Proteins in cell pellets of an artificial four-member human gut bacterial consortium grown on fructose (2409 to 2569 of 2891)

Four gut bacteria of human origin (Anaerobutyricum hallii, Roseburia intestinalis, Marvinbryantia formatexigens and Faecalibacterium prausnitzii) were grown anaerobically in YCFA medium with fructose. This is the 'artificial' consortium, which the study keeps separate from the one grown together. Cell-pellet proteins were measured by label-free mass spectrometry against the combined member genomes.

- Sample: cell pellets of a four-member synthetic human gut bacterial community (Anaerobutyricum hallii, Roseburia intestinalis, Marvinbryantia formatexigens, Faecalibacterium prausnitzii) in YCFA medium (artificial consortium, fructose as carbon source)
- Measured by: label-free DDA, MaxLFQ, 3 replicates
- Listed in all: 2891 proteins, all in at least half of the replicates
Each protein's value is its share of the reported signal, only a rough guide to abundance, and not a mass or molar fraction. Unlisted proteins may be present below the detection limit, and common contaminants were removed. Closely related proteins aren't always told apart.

| rank | id | protein name | organism | amount (ppm) | seen in |
| --- | --- | --- | --- | --- | --- |
| 2409 | WP_006855402.1 | phosphonate ABC transporter, permease protein PhnE | Roseburia intestinalis | 21 | 2/3 |
| 2410 | WP_005932028.1 | ATP-binding protein | Faecalibacterium prausnitzii | 21 | 2/3 |
| 2411 | WP_099357312.1 | molybdopterin molybdotransferase MoeA | Faecalibacterium prausnitzii | 21 | 2/3 |
| 2412 | WP_044998470.1 | L-lactate dehydrogenase |  | 21 | 2/3 |
| 2413 | EET58520.1 | alanine--tRNA ligase | Marvinbryantia formatexigens | 21 | 3/3 |
| 2414 | WP_006857948.1 | putative manganese-dependent inorganic diphosphatase | Roseburia intestinalis | 21 | 3/3 |
| 2415 | WP_006858583.1 | serine O-acetyltransferase | Roseburia intestinalis | 21 | 2/3 |
| 2416 | WP_035393378.1 | response regulator transcription factor | Faecalibacterium prausnitzii | 21 | 2/3 |
| 2417 | WP_005929222.1 | AAA family ATPase | Faecalibacterium prausnitzii | 21 | 3/3 |
| 2418 | WP_044999396.1 | endopeptidase La | Roseburia intestinalis | 21 | 3/3 |
| 2419 | WP_006858928.1 | 50S ribosomal protein L35 |  | 21 | 2/3 |
| 2420 | WP_006858885.1 | sensor histidine kinase |  | 21 | 3/3 |
| 2421 | WP_097769964.1 | Crp/Fnr family transcriptional regulator | Faecalibacterium prausnitzii | 21 | 2/3 |
| 2422 | EET60528.1 | ACT domain protein | Marvinbryantia formatexigens | 21 | 3/3 |
| 2423 | WP_006856404.1 | 1-acyl-sn-glycerol-3-phosphate acyltransferase | Roseburia intestinalis | 21 | 2/3 |
| 2424 | EET58448.1 | glycogen/starch synthase, ADP-glucose type | Marvinbryantia formatexigens | 20 | 3/3 |
| 2425 | WP_134523228.1 | ABC transporter permease subunit | Roseburia intestinalis | 20 | 3/3 |
| 2426 | WP_022112245.1 | glutamate synthase large subunit | Roseburia intestinalis | 20 | 3/3 |
| 2427 | WP_006859082.1 | DNA topoisomerase 4 subunit A | Roseburia intestinalis | 20 | 3/3 |
| 2428 | EET60964.1 | hypothetical protein BRYFOR_07031 | Marvinbryantia formatexigens | 20 | 2/3 |
| 2429 | WP_006857951.1 | HPr family phosphocarrier protein | Roseburia intestinalis | 20 | 3/3 |
| 2430 | WP_006855354.1 | ABC transporter ATP-binding protein | Roseburia intestinalis | 20 | 2/3 |
| 2431 | EET62620.1 | alpha amylase, catalytic domain protein | Marvinbryantia formatexigens | 20 | 2/3 |
| 2432 | WP_006856003.1 | NUDIX domain-containing protein |  | 20 | 3/3 |
| 2433 | WP_035393693.1 | peptidase M16 | Faecalibacterium prausnitzii | 20 | 3/3 |
| 2434 | WP_005935026.1 | FtsX-like permease family protein | Faecalibacterium prausnitzii | 20 | 2/3 |
| 2435 | WP_005931146.1 | citrate synthase | Faecalibacterium prausnitzii | 20 | 2/3 |
| 2436 | EET61007.1 | putative CoA-substrate-specific enzyme activase | Marvinbryantia formatexigens | 20 | 3/3 |
| 2437 | EET59985.1 | beta-galactosidase trimerization domain protein | Marvinbryantia formatexigens | 20 | 3/3 |
| 2438 | EET60612.1 | transcription elongation factor GreA | Marvinbryantia formatexigens | 20 | 3/3 |
| 2439 | WP_006859103.1 | signal peptidase I | Roseburia intestinalis | 20 | 3/3 |
| 2440 | WP_099357178.1 | ABC transporter ATP-binding protein | Faecalibacterium prausnitzii | 20 | 3/3 |
| 2441 | WP_005933185.1 | gamma-glutamyl-gamma-aminobutyrate hydrolase family protein | Faecalibacterium prausnitzii | 20 | 2/3 |
| 2442 | WP_006859685.1 | erythromycin esterase family protein | Roseburia intestinalis | 20 | 2/3 |
| 2443 | WP_006855683.1 | efflux RND transporter periplasmic adaptor subunit | Roseburia intestinalis | 20 | 3/3 |
| 2444 | WP_005931854.1 | replicative DNA helicase | Faecalibacterium prausnitzii | 20 | 2/3 |
| 2445 | EET60661.1 | dTDP-4-dehydrorhamnose reductase | Marvinbryantia formatexigens | 20 | 2/3 |
| 2446 | WP_005929212.1 | leucine-rich repeat domain-containing protein | Faecalibacterium prausnitzii | 20 | 2/3 |
| 2447 | WP_005934950.1 | hypothetical protein | Faecalibacterium prausnitzii | 20 | 2/3 |
| 2448 | WP_006858145.1 | FadR family transcriptional regulator | Roseburia intestinalis | 20 | 3/3 |
| 2449 | WP_006856216.1 | arsenate reductase family protein | Roseburia intestinalis | 20 | 3/3 |
| 2450 | WP_006856579.1 | DNA polymerase III subunit | Roseburia intestinalis | 20 | 2/3 |
| 2451 | WP_096240432.1 | argininosuccinate synthase |  | 19 | 2/3 |
| 2452 | WP_006858545.1 | DUF624 domain-containing protein | Roseburia intestinalis | 19 | 3/3 |
| 2453 | WP_005935250.1 | tRNA (N6-threonylcarbamoyladenosine(37)-N6)-methyltransferase TrmO | Faecalibacterium prausnitzii | 19 | 3/3 |
| 2454 | WP_035393996.1 | 16S rRNA (adenine(1518)-N(6)/adenine(1519)-N(6))-dimethyltransferase RsmA | Faecalibacterium prausnitzii | 19 | 2/3 |
| 2455 | WP_134523241.1 | ABC transporter ATP-binding protein | Roseburia intestinalis | 19 | 3/3 |
| 2456 | CS4B02G069300.1 |  |  | 19 | 3/3 |
| 2457 | WP_005934504.1 | DUF1858 domain-containing protein | Faecalibacterium prausnitzii | 19 | 3/3 |
| 2458 | EET61017.1 | 1,4-alpha-glucan branching enzyme | Marvinbryantia formatexigens | 19 | 3/3 |
| 2459 | WP_006855872.1 | UDP-N-acetylmuramoyl-L-alanine--D-glutamate ligase | Roseburia intestinalis | 19 | 2/3 |
| 2460 | WP_050762765.1 | helix-turn-helix transcriptional regulator | Faecalibacterium prausnitzii | 19 | 2/3 |
| 2461 | WP_021907062.1 | iron-containing alcohol dehydrogenase |  | 19 | 2/3 |
| 2462 | WP_006858468.1 | fibronectin | Roseburia intestinalis | 19 | 3/3 |
| 2463 | EET58623.1 | ribosome maturation factor RimP family protein | Marvinbryantia formatexigens | 19 | 2/3 |
| 2464 | WP_005928948.1 | site-specific DNA-methyltransferase | Faecalibacterium prausnitzii | 19 | 2/3 |
| 2465 | WP_006857645.1 | NAD-dependent DNA ligase LigA | Roseburia intestinalis | 19 | 2/3 |
| 2466 | WP_006856513.1 | LacI family transcriptional regulator | Roseburia intestinalis | 19 | 3/3 |
| 2467 | EET61774.1 | TIGR00255 family protein | Marvinbryantia formatexigens | 19 | 2/3 |
| 2468 | WP_097771956.1 | NAD-dependent DNA ligase LigA | Faecalibacterium prausnitzii | 19 | 3/3 |
| 2469 | EET59394.1 | 3-isopropylmalate dehydratase, small subunit | Marvinbryantia formatexigens | 19 | 3/3 |
| 2470 | EET62619.1 | alpha-galactosidase | Marvinbryantia formatexigens | 19 | 2/3 |
| 2471 | EET62951.1 | HDIG domain protein | Marvinbryantia formatexigens | 19 | 2/3 |
| 2472 | WP_005930251.1 | type I 3-dehydroquinate dehydratase | Faecalibacterium prausnitzii | 19 | 2/3 |
| 2473 | WP_006858318.1 | FAD-dependent oxidoreductase | Roseburia intestinalis | 19 | 2/3 |
| 2474 | WP_005928757.1 | MarR family transcriptional regulator | Faecalibacterium prausnitzii | 19 | 2/3 |
| 2475 | EET60949.1 | RecA protein | Marvinbryantia formatexigens | 19 | 2/3 |
| 2476 | WP_006855771.1 | beta-glucuronidase | Roseburia intestinalis | 19 | 2/3 |
| 2477 | WP_005933418.1 | TIGR00159 family protein | Faecalibacterium prausnitzii | 19 | 2/3 |
| 2478 | WP_006855883.1 | glycosyltransferase family 2 protein | Roseburia intestinalis | 18 | 3/3 |
| 2479 | WP_006856789.1 | methyl-accepting chemotaxis protein | Roseburia intestinalis | 18 | 3/3 |
| 2480 | WP_006859628.1 | TlpA family protein disulfide reductase | Roseburia intestinalis | 18 | 3/3 |
| 2481 | WP_006855746.1 | UDP-4-amino-4,6-dideoxy-N-acetyl-beta-L-altrosamine transaminase | Roseburia intestinalis | 18 | 3/3 |
| 2482 | WP_006857821.1 | Cof-type HAD-IIB family hydrolase | Roseburia intestinalis | 18 | 2/3 |
| 2483 | EET58268.1 | aminotransferase, class I/II | Marvinbryantia formatexigens | 18 | 2/3 |
| 2484 | WP_096238961.1 | single-stranded DNA-binding protein | Anaerobutyricum hallii | 18 | 2/3 |
| 2485 | WP_035394406.1 | cysteine--tRNA ligase | Faecalibacterium prausnitzii | 18 | 2/3 |
| 2486 | WP_044999797.1 | hypothetical protein | Roseburia intestinalis | 18 | 3/3 |
| 2487 | WP_005931789.1 | amino acid ABC transporter permease | Faecalibacterium prausnitzii | 18 | 2/3 |
| 2488 | WP_035394323.1 | 4-alpha-glucanotransferase | Faecalibacterium prausnitzii | 18 | 2/3 |
| 2489 | WP_044999475.1 | Uma2 family endonuclease | Roseburia intestinalis | 18 | 3/3 |
| 2490 | WP_006856731.1 | methyl-accepting chemotaxis protein | Roseburia intestinalis | 18 | 2/3 |
| 2491 | EET61681.1 | ABC transporter, ATP-binding protein | Marvinbryantia formatexigens | 18 | 2/3 |
| 2492 | WP_035393742.1 | Gfo/Idh/MocA family oxidoreductase | Faecalibacterium prausnitzii | 18 | 2/3 |
| 2493 | WP_005929305.1 | 1-acyl-sn-glycerol-3-phosphate acyltransferase | Faecalibacterium prausnitzii | 18 | 2/3 |
| 2494 | WP_006856231.1 | hypothetical protein | Roseburia intestinalis | 18 | 3/3 |
| 2495 | WP_096240385.1 | SEC-C domain-containing protein |  | 18 | 2/3 |
| 2496 | WP_099357326.1 | UvrD-helicase domain-containing protein | Faecalibacterium prausnitzii | 18 | 3/3 |
| 2497 | WP_006856798.1 | carbohydrate ABC transporter permease | Roseburia intestinalis | 18 | 2/3 |
| 2498 | WP_005344029.1 | 30S ribosomal protein S18 |  | 18 | 2/3 |
| 2499 | WP_006857530.1 | hypothetical protein | Roseburia intestinalis | 18 | 2/3 |
| 2500 | WP_021908165.1 | aspartate kinase |  | 18 | 2/3 |
| 2501 | CS6A02G303800.1.cds1 |  |  | 18 | 2/3 |
| 2502 | WP_005935186.1 | winged helix-turn-helix transcriptional regulator | Faecalibacterium prausnitzii | 18 | 2/3 |
| 2503 | WP_005929354.1 | ATP-binding protein | Faecalibacterium prausnitzii | 18 | 2/3 |
| 2504 | WP_006855460.1 | ABC-F family ATP-binding cassette domain-containing protein | Roseburia intestinalis | 18 | 3/3 |
| 2505 | WP_006856130.1 | penicillin-binding protein 2 | Roseburia intestinalis | 18 | 3/3 |
| 2506 | WP_006859152.1 | zinc metallopeptidase | Roseburia intestinalis | 18 | 3/3 |
| 2507 | WP_005933111.1 | DNA topoisomerase | Faecalibacterium prausnitzii | 17 | 2/3 |
| 2508 | EET62928.1 | Alpha-L-arabinofuranosidase domain protein | Marvinbryantia formatexigens | 17 | 3/3 |
| 2509 | WP_015522174.1 | energy-coupling factor transporter ATPase | Roseburia intestinalis | 17 | 2/3 |
| 2510 | WP_005934754.1 | O-acetyl-ADP-ribose deacetylase | Faecalibacterium prausnitzii | 17 | 2/3 |
| 2511 | EET62499.1 | alpha amylase, catalytic domain protein | Marvinbryantia formatexigens | 17 | 2/3 |
| 2512 | EET61054.1 | hypothetical protein BRYFOR_07122 | Marvinbryantia formatexigens | 17 | 3/3 |
| 2513 | WP_005934364.1 | RluA family pseudouridine synthase | Faecalibacterium prausnitzii | 17 | 2/3 |
| 2514 | EET62887.1 | arginine--tRNA ligase | Marvinbryantia formatexigens | 17 | 2/3 |
| 2515 | WP_006856293.1 | HD-GYP domain-containing protein | Roseburia intestinalis | 17 | 2/3 |
| 2516 | WP_005933951.1 | prolipoprotein diacylglyceryl transferase | Faecalibacterium prausnitzii | 17 | 2/3 |
| 2517 | WP_035393230.1 | hypothetical protein | Faecalibacterium prausnitzii | 17 | 2/3 |
| 2518 | EET61012.1 | acetolactate synthase, large subunit, biosynthetic type | Marvinbryantia formatexigens | 17 | 2/3 |
| 2519 | EET60083.1 | aspartate--tRNA ligase | Marvinbryantia formatexigens | 17 | 3/3 |
| 2520 | WP_005928437.1 | chorismate synthase | Faecalibacterium prausnitzii | 17 | 2/3 |
| 2521 | WP_006856618.1 | methyl-accepting chemotaxis protein | Roseburia intestinalis | 17 | 2/3 |
| 2522 | WP_044999213.1 | heavy metal translocating P-type ATPase | Roseburia intestinalis | 17 | 3/3 |
| 2523 | WP_006858364.1 | DUF1911 domain-containing protein |  | 17 | 2/3 |
| 2524 | WP_035394516.1 | polysaccharide biosynthesis protein | Faecalibacterium prausnitzii | 17 | 2/3 |
| 2525 | WP_006857511.1 | methyl-accepting chemotaxis protein | Roseburia intestinalis | 17 | 2/3 |
| 2526 | WP_035393803.1 | amidohydrolase family protein | Faecalibacterium prausnitzii | 17 | 2/3 |
| 2527 | WP_035394800.1 | BMP family ABC transporter substrate-binding protein | Faecalibacterium prausnitzii | 17 | 2/3 |
| 2528 | WP_006857921.1 | Holliday junction resolvase RuvX | Roseburia intestinalis | 16 | 2/3 |
| 2529 | WP_006855675.1 | glycosyl hydrolase | Roseburia intestinalis | 16 | 2/3 |
| 2530 | WP_005934158.1 | hypothetical protein | Faecalibacterium prausnitzii | 16 | 2/3 |
| 2531 | WP_099357215.1 | hypothetical protein | Faecalibacterium prausnitzii | 16 | 2/3 |
| 2532 | WP_005931907.1 | molybdopterin-guanine dinucleotide biosynthesis protein B | Faecalibacterium prausnitzii | 16 | 2/3 |
| 2533 | WP_035393769.1 | MoxR family ATPase | Faecalibacterium prausnitzii | 16 | 2/3 |
| 2534 | WP_006856347.1 | hypothetical protein | Roseburia intestinalis | 16 | 2/3 |
| 2535 | WP_006855285.1 | fibronectin type III domain protein | Roseburia intestinalis | 16 | 2/3 |
| 2536 | WP_096241300.1 | diol dehydratase reactivase subunit alpha | Anaerobutyricum hallii | 16 | 2/3 |
| 2537 | WP_006856678.1 | glycosyltransferase | Roseburia intestinalis | 16 | 2/3 |
| 2538 | WP_005935549.1 | RNA methyltransferase | Faecalibacterium prausnitzii | 16 | 2/3 |
| 2539 | WP_096239185.1 | ABC transporter substrate-binding protein | Anaerobutyricum hallii | 16 | 2/3 |
| 2540 | WP_005930570.1 | DNA primase | Faecalibacterium prausnitzii | 16 | 2/3 |
| 2541 | EET58930.1 | putative chaperone protein DnaK | Marvinbryantia formatexigens | 16 | 2/3 |
| 2542 | WP_005931024.1 | M23 family metallopeptidase | Faecalibacterium prausnitzii | 16 | 2/3 |
| 2543 | WP_096240414.1 | 30S ribosomal protein S20 | Anaerobutyricum hallii | 16 | 2/3 |
| 2544 | EET59560.1 | acetyltransferase, GNAT family | Marvinbryantia formatexigens | 16 | 2/3 |
| 2545 | WP_096238977.1 | precorrin-4 C(11)-methyltransferase | Anaerobutyricum hallii | 16 | 2/3 |
| 2546 | WP_005929370.1 | type II toxin-antitoxin system RelE/ParE family toxin | Faecalibacterium prausnitzii | 16 | 3/3 |
| 2547 | WP_005930594.1 | DUF4981 domain-containing protein | Faecalibacterium prausnitzii | 16 | 3/3 |
| 2548 | WP_099357276.1 | gluconolactonase | Faecalibacterium prausnitzii | 16 | 2/3 |
| 2549 | WP_099357204.1 | RIP metalloprotease RseP | Faecalibacterium prausnitzii | 16 | 2/3 |
| 2550 | WP_006856874.1 | hypothetical protein | Roseburia intestinalis | 16 | 3/3 |
| 2551 | WP_021907743.1 | hypothetical protein |  | 16 | 2/3 |
| 2552 | WP_099357272.1 | HAMP domain-containing histidine kinase | Faecalibacterium prausnitzii | 16 | 2/3 |
| 2553 | WP_006856610.1 | EAL domain-containing response regulator |  | 16 | 3/3 |
| 2554 | WP_006856255.1 | glycoside hydrolase family 2 protein | Roseburia intestinalis | 16 | 3/3 |
| 2555 | WP_096240487.1 | NADPH-dependent glutamate synthase | Anaerobutyricum hallii | 16 | 2/3 |
| 2556 | WP_005932783.1 | transglycosylase SLT domain-containing protein | Faecalibacterium prausnitzii | 16 | 2/3 |
| 2557 | WP_096241110.1 | rod shape-determining protein |  | 16 | 2/3 |
| 2558 | WP_006857875.1 | thiamine phosphate synthase | Roseburia intestinalis | 15 | 2/3 |
| 2559 | WP_099357261.1 | hypothetical protein | Faecalibacterium prausnitzii | 15 | 3/3 |
| 2560 | WP_015560583.1 | Asp23/Gls24 family envelope stress response protein |  | 15 | 3/3 |
| 2561 | EET59891.1 | hypothetical protein BRYFOR_08014 | Marvinbryantia formatexigens | 15 | 3/3 |
| 2562 | WP_006858712.1 | heavy metal translocating P-type ATPase | Roseburia intestinalis | 15 | 3/3 |
| 2563 | EET61130.1 | transcription elongation factor GreA | Marvinbryantia formatexigens | 15 | 3/3 |
| 2564 | WP_005935595.1 | hypothetical protein | Faecalibacterium prausnitzii | 15 | 2/3 |
| 2565 | WP_005931111.1 | glycosyltransferase family 2 protein | Faecalibacterium prausnitzii | 15 | 2/3 |
| 2566 | WP_006856069.1 | RluA family pseudouridine synthase | Roseburia intestinalis | 15 | 2/3 |
| 2567 | WP_006859425.1 | response regulator transcription factor | Roseburia intestinalis | 15 | 2/3 |
| 2568 | EET61014.1 | phosphoserine transaminase | Marvinbryantia formatexigens | 15 | 2/3 |
| 2569 | WP_005936070.1 | SAM-dependent DNA methyltransferase | Faecalibacterium prausnitzii | 15 | 2/3 |